Mus musculus Ppp1r13l – RelA-associated inhibitor

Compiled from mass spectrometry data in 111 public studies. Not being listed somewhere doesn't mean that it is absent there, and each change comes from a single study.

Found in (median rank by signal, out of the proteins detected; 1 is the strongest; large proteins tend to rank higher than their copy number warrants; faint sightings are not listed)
• paw skin; rank 1100 of 6900 (2 studies, 1100 to 1200)
• Hepa 1-6 cells; rank 1500 of 7800 (1 study)
• mammary tumor cells; rank 960 of 2700 (1 study)
• tendon; rank 1100 of 3600 (1 study)
• podocytes; rank 1900 of 7400 (1 study)
• small cell lung cancer cells; rank 1800 of 5700 (1 study)
• skin; rank 1300 of 2600 (3 studies, 1200 to 1700)
• left atrium; rank 1900 of 5300 (2 studies, 1800 to 1900)
• round spermatids; rank 2100 of 6100 (2 studies, 1300 to 2800)
• heart left ventricle; rank 1900 of 5000 (3 studies, 1700 to 2300)
• right atrium; rank 2000 of 5500 (2 studies)
• nucleus pulposus; rank 1900 of 4300 (1 study)
• MH22a cells; rank 2500 of 6300 (1 study)
• heart; rank 2100 of 4600 (19 studies, middle half 1800 to 2400)
• NIH-3T3 cells; rank 2400 of 5700 (3 studies, 2300 to 4600)
• LM3 cells; rank 2500 of 5800 (1 study)
• muscle stem cells; rank 2700 of 6900 (1 study)
• back skin; rank 2000 of 3600 (1 study)
• left ventricle; rank 2400 of 4800 (5 studies, 1300 to 2400)
• mIMCD3 cells; rank 2600 of 5400 (1 study)
• right ventricle; rank 2500 of 4900 (3 studies, 2100 to 2600)
• forepaw; rank 2100 of 3500 (1 study)
• bEnd.3 cells; rank 2600 of 5300 (2 studies, 2400 to 2900)
• pancreatic cancer cells; rank 3000 of 7100 (1 study)
• testis; rank 3100 of 7200 (4 studies, 1400 to 4900)
• C2C12 myotubes; rank 2300 of 3600 (1 study)
• fibroblasts; rank 3400 of 7900 (1 study)
• E0771 cells; rank 3100 of 6000 (1 study)
• cardiac outflow tract; rank 3200 of 6200 (1 study)
• CLU177 cells; rank 2600 of 4100 (1 study)
• spermatogonia; rank 2800 of 4600 (1 study)
• submandibular gland; rank 2600 of 3900 (1 study)
• MEF cells; rank 3000 of 5100 (1 study)
• iKras PDAC cells; rank 3000 of 5100 (1 study)
• stomach; rank 3700 of 7700 (3 studies, 3700 to 3900)
• Th17 cells; rank 3400 of 6000 (1 study)
• intestinal crypts; rank 2800 of 4100 (1 study)
• embryonic fibroblasts; rank 3700 of 6800 (12 studies, middle half 2700 to 4300)
• brown adipose tissue; rank 3800 of 7000 (2 studies, 2800 to 4700)
• C2C12 cells; rank 3500 of 6100 (2 studies, 3200 to 3900)
• lung fibroblasts; rank 3800 of 7100 (1 study)
• CGR8 cells; rank 3600 of 6000 (1 study)
• visceral adipose tissue; rank 3900 of 6300 (2 studies, 2500 to 5300)
• gonadal adipose tissue; rank 4000 of 6400 (1 study)
• hepatoma cells; rank 4800 of 8600 (1 study)
• somites; rank 4500 of 7500 (1 study)
• spermatocytes; rank 4400 of 7000 (1 study)
• posterior presomitic mesoderm; rank 4500 of 7400 (1 study)
• lung; rank 4600 of 7400 (2 studies, 4200 to 5000)
• T cells; rank 4700 of 7400 (1 study)
• tenocytes; rank 4300 of 6200 (1 study)
• anterior presomitic mesoderm; rank 4800 of 7500 (1 study)
• Th2 cells; rank 4800 of 7100 (1 study)
• subcutaneous adipose tissue; rank 5300 of 8700 (1 study)
• bone marrow-derived macrophages; rank 5200 of 8000 (2 studies, 4800 to 5600)
• retina; rank 5000 of 7300 (1 study)
• large intestine; rank 5000 of 7300 (1 study)
• brain; rank 6300 of 9400 (1 study)

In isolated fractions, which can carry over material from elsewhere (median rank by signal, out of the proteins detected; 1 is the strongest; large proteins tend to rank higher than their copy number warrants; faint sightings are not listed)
• iKras PDAC cells, RNA-bound proteins (OOPS interface); rank 600 of 2200 (1 study)
• heart left ventricle, soluble fraction; rank 1400 of 5500 (1 study)

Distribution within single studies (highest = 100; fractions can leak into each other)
• left atrium 100, right atrium 82, left ventricle 53, right ventricle 48
• heart 100, stomach 50, gonadal adipose tissue 38, subcutaneous white adipose tissue 35, down to brain 23
• paw skin 100, sciatic nerve 35, dorsal root ganglion 12
• fractions of neural stem cells: cytosol 100, whole 79, nucleus 39

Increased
• mTOR inhibitor (5 days) vs normal E4.5 [single pre-implantation mouse embryos]: 1.7-fold (n=4)
• FOXK1 overexpression vs empty vector, non-stimulated [primary CD4+ T cells from mice transduced with a Foxk1 vector vs primary CD4+ T cells from mice transduced with an empty vector]: 1.5-fold (n=4)
• epiblast-like cells (48 h differentiation) vs naive embryonic stem cells, both wild type [epiblast-like cells differentiated for 48 h from mouse J1 embryonic stem cells vs naive mouse J1 embryonic stem cells cultured in 2i/LIF]: 1.7-fold (n=3)

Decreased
• GATA-2 -77 enhancer mutant vs wild type [FACS-sorted blood progenitor cells from mice]: 1.7-fold (n=3)
• wild-type C. rodentium-attached cells (6 dpi) vs uninfected [EpCAM+ colonic epithelial cells sorted from distal colon of C57BL/6 mice]: 1.7-fold (n=3)
• CRM12 C. rodentium-attached cells (6 dpi) vs uninfected [EpCAM+ colonic epithelial cells sorted from distal colon of C57BL/6 mice]: 1.7-fold (n=3)
• CYLD-deficient vs wild-type, day 4 of reprogramming [mouse embryonic fibroblasts and early iPSC colonies during reprogramming with Yamanaka factors]: 2.9-fold (n=3)
• day 3 vs day 0 of reprogramming, wild-type [mouse embryonic fibroblasts and early iPSC colonies during reprogramming with Yamanaka factors]: 2.1-fold (n=3)
• Kras G12D induction (doxycycline 24 h) vs uninduced [RNA-crosslinked protein interface fraction (OOPS) of mouse iKras pancreatic ductal adenocarcinoma cells]: 1.7-fold (n=6)
• wild-type Citrobacter rodentium infection vs uninfected [intestinal epithelial cells isolated from the colon of mice]: 1.5-fold (n=2)
• differentiated enterocyte-like state (Wnt inhibition with IWP-2) vs crypt-like state (Wnt stimulation with CHIR99021) [mini-gut organoids grown from mouse Lgr5+ intestinal stem cells in Matrigel]: quantified only in crypt-like (n=3)
• differentiated (Wnt inhibition, IWP-2) vs crypt-like (Wnt stimulation, CHIR99021) [mini-gut organoids grown in Matrigel from mouse Lgr5+ intestinal stem cells]: quantified only in Crypt-like (n=3)
• osmotic stress (sucrose 450 mosm/L, 24 h) vs control medium, both Bpgm knockdown [mouse embryonic fibroblast (MEF) cells]: 2.2-fold (n=5)

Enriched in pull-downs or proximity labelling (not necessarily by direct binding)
• BirA*-TRIP6 proximity labelling vs BirA* alone [streptavidin pull-downs of biotinylated proteins from mouse im-PSC-C2 pancreatic fibroblasts]: quantified only in TRIP6 bait (n=3)

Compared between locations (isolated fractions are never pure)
• MoVes vs large EVs [extracellular vesicles from mouse 4T1 breast cancer cells]: 2.3-fold lower (n=3)
• left atrium vs left ventricle [heart tissue of mice]: 1.8-fold higher (n=3)
• nucleus vs whole cell input [mouse neural stem cells]: 2-fold lower (n=4)
• nucleus vs cytosol [mouse neural stem cells]: 2.6-fold lower (n=4)
• right atrium vs right ventricle [heart tissue of mice]: 1.7-fold higher (n=3)
• tendon vs muscle-tendon junction [soleus muscle of mice, dissected into parts]: 37-fold higher (n=4)

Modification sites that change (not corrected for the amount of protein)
• S102 phosphorylation (Q5I1X5): JAK2 V617F vs wild-type JAK2, both untreated [mouse Ba/F3 pro-B cells expressing JAK2]: 2.3-fold higher (n=4)
• S102 phosphorylation (Q5I1X5): EPO vs untreated, wild-type JAK2 [mouse Ba/F3 pro-B cells expressing JAK2]: 1.9-fold higher (n=4)
• S102 phosphorylation (Q5I1X5): ruxolitinib and EPO vs EPO alone, wild-type JAK2 [mouse Ba/F3 pro-B cells expressing JAK2]: 2.7-fold lower (n=4)
• S102 phosphorylation (Q5I1X5): etoposide (0.5 µM, 4 h) vs untreated [mouse embryonic stem cells grown in SILAC medium]: 4.8-fold higher (n=2)
• S102 phosphorylation (Q5I1X5): Fgfr2 lacking exon 18 overexpression vs GFP [mouse NMuMG mammary epithelial cells stably expressing the indicated construct]: 1.8-fold higher (n=4)
• S113 phosphorylation (Q5I1X5): insulin (100 nM, 10 min) vs no insulin, in control cells [mouse 3T3-L1 adipocytes differentiated in culture]: quantified only in control insulin (n=6)
• S113 phosphorylation (Q5I1X5): JAK2 V617F vs wild-type JAK2, both untreated [mouse Ba/F3 pro-B cells expressing JAK2]: 3.4-fold higher (n=4)
• S113 phosphorylation (Q5I1X5): EPO vs untreated, wild-type JAK2 [mouse Ba/F3 pro-B cells expressing JAK2]: 2.7-fold higher (n=4)
• S113 phosphorylation (Q5I1X5): ruxolitinib and EPO vs EPO alone, wild-type JAK2 [mouse Ba/F3 pro-B cells expressing JAK2]: 3.7-fold lower (n=4)
• S113 phosphorylation (Q5I1X5): HBSS starvation (1 h) vs fed DMEM, in ULK1-re-expressing cells [ULK1/ULK2 double knockout mouse embryonic fibroblasts]: 2-fold lower (n=5)
• S151 phosphorylation (Q5I1X5): insulin (100 nM, 10 min) vs no insulin, in MPQ-treated cells [mouse 3T3-L1 adipocytes differentiated in culture]: quantified only in MPQ insulin (n=4)
• S151 phosphorylation (Q5I1X5): ruxolitinib and EPO vs EPO alone, wild-type JAK2 [mouse Ba/F3 pro-B cells expressing JAK2]: 2.8-fold lower (n=4)
• S151 phosphorylation (Q5I1X5): 450 mOsm/l medium vs 350 mOsm/l control, both at 37 °C [quiescent primary lung fibroblasts from mice, grown to confluence in culture]: 1.7-fold lower (n=2)
• S151 phosphorylation (Q5I1X5): 32 °C vs 37 °C, both in 350 mOsm/l medium [quiescent primary lung fibroblasts from mice, grown to confluence in culture]: 2.1-fold lower (n=2)
• S158 phosphorylation (Q5I1X5): 32 °C vs 37 °C, both in 350 mOsm/l medium [quiescent primary lung fibroblasts from mice, grown to confluence in culture]: 1.6-fold higher (n=2)
• S183 phosphorylation (Q5I1X5): insulin (100 nM, 10 min) vs no insulin, in dexamethasone-treated cells [mouse 3T3-L1 adipocytes differentiated in culture]: 6.1-fold higher (n=4)
• S183 phosphorylation (Q5I1X5): antimycin A vs untreated, both insulin-stimulated [mouse 3T3-L1 adipocytes differentiated in culture]: 2.1-fold lower (n=4)
• S183 and/or S187 phosphorylation (Q5I1X5): Fgfr2 lacking exon 18 vs full-length Fgfr2 [mouse NMuMG mammary epithelial cells stably expressing the indicated construct]: quantified only in Fgfr2-dE18 (n=4)
• S187 phosphorylation (Q5I1X5): insulin stimulation vs no insulin, both untreated [3T3-L1 adipocytes differentiated in culture from fibroblasts]: quantified only in control insulin (n=4)
• S187 phosphorylation (Q5I1X5): insulin (100 nM, 10 min) vs no insulin, in control cells [mouse 3T3-L1 adipocytes differentiated in culture]: 2.7-fold higher (n=6)
• S187 phosphorylation (Q5I1X5): insulin (100 nM, 10 min) vs no insulin, in dexamethasone-treated cells [mouse 3T3-L1 adipocytes differentiated in culture]: 2.9-fold higher (n=4)
• S187 phosphorylation (Q5I1X5): insulin (100 nM, 10 min) vs no insulin, in TNF-treated cells [mouse 3T3-L1 adipocytes differentiated in culture]: 11-fold higher (n=4)
• S203 phosphorylation (Q5I1X5): p38a deletion (4-hydroxytamoxifen) vs ethanol vehicle [mouse mammary tumour cells with a conditional p38a (Mapk14) allele, SILAC-labelled cultures, phosphopeptide-enriched]: 1.5-fold higher (n=7)
• S291 phosphorylation (Q5I1X5): 32 °C vs 37 °C, both in 350 mOsm/l medium [quiescent primary lung fibroblasts from mice, grown to confluence in culture]: 2-fold lower (n=2)
• S357 phosphorylation (Q5I1X5): Fgfr2 lacking exon 18 overexpression vs GFP [mouse NMuMG mammary epithelial cells stably expressing the indicated construct]: 1.6-fold higher (n=4)
• S485 phosphorylation (Q5I1X5): chronic insulin vs untreated, both insulin-stimulated [mouse 3T3-L1 adipocytes differentiated in culture]: 3.2-fold higher (n=4)
• S485 phosphorylation (Q5I1X5): chronic insulin vs untreated, both unstimulated [mouse 3T3-L1 adipocytes differentiated in culture]: 2.5-fold higher (n=4)
• S485 phosphorylation (Q5I1X5): etoposide (0.5 µM, 4 h) vs untreated [mouse embryonic stem cells grown in SILAC medium]: 2.3-fold higher (n=2)
• S485 phosphorylation (Q5I1X5): 32 °C vs 37 °C, both in 350 mOsm/l medium [quiescent primary lung fibroblasts from mice, grown to confluence in culture]: 1.5-fold higher (n=2)
• T123 phosphorylation (Q5I1X5): insulin stimulation vs no insulin, both untreated [3T3-L1 adipocytes differentiated in culture from fibroblasts]: quantified only in control insulin (n=4)
• Y109 phosphorylation (Q5I1X5): 4OHT induction of cRAF-ErT2 (2 h) vs non-induced, both with DMSO [Erk1-knockout, Erk2-null mouse embryonic stem cells expressing analogue-sensitive Erk2 Q103A and inducible cRAF-ErT2]: 2-fold higher (n=3)